# EML2 EMAP like 2 in Bos taurus [A0A3Q1LJU5]

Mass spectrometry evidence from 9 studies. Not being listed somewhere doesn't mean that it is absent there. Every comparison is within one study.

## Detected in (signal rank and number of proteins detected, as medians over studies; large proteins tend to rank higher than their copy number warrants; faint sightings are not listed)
* rumen epithelium: no. 780 of 3000 (1 study)
* arcuate nucleus: no. 1100 of 4300 (1 study)
* kidney: no. 1400 of 5200 (1 study)
* anterior pituitary: no. 1400 of 3800 (1 study)
* submandibular gland: no. 1300 of 3100 (1 study)
* peripheral blood lymphocytes: no. 1200 of 1900 (1 study)
* blastocyst: no. 1400 of 2300 (1 study)

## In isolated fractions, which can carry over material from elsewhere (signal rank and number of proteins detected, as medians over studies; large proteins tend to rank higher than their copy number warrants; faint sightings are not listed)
* lens cortex, soluble fraction: no. 110 of 710 (1 study)
* lens cortex, insoluble fraction: no. 210 of 1200 (1 study)

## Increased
* conventional differentiation medium vs undifferentiated myoblasts in myoblast medium, in primary bovine myoblast lines derived from skeletal muscle and expanded in culture: 1.5× (n=2)